Mus musculus Actin-like protein 7B (Actl7b)

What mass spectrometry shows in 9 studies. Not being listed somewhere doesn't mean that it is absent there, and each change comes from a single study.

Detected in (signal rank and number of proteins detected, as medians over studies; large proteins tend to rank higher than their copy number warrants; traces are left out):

- round spermatids [rank 280 of 6100 (2 studies, 110 to 440)]
- testis [rank 490 of 5200 (7 studies, 290 to 6200)]

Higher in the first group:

- sorted male germ cells from mouse testis | round spermatids vs late diplotene spermatocytes | 7x (n=3)
- sorted male germ cells from mouse testis | zygotene vs leptotene spermatocytes | 2.8x (n=3)
- sorted male germ cells from mouse testis | early diplotene vs late pachytene spermatocytes | 1.7x (n=3)

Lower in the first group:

- sorted male germ cells from mouse testis | early pachytene vs zygotene spermatocytes | 6x (n=3)
- testis of 11-month-old male mice | human aromatase overexpression (AROM+) vs wild type | 2.9x (n=3)
- testes of adult mice | Mov10l1 conditional knockout vs littermate control | 3.2x (n=5)